Title: Tubulin alpha chain (tua4), Hordeum vulgare

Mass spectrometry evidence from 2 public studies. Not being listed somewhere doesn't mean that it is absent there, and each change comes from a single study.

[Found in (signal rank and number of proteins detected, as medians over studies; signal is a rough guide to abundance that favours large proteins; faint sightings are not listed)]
* root | #23 of 1900 (1 study)
* shoot | #22 of 1800 (1 study)
* root tip | #470 of 3900 (1 study)

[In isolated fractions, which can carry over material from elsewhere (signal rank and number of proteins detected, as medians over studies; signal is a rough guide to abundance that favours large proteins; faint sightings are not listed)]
* root tip, chromosome-depleted fraction | #150 of 4200 (1 study)
* root tip, chromosomes | #210 of 3400 (1 study)